**Rattus norvegicus Adenine nucleotide translocase lysine methyltransferase (Antkmt)**

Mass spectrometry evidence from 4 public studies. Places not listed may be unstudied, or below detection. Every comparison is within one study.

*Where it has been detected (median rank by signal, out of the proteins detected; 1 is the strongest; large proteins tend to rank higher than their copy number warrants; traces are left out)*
* kidney tubules: no. 3200 of 5900 (1 study)
* glomerulus: no. 3400 of 6200 (1 study)
* heart: no. 3400 of 5500 (2 studies, 2700 to 4100)
* kidney: no. 4300 of 7600 (2 studies, 3400 to 5300)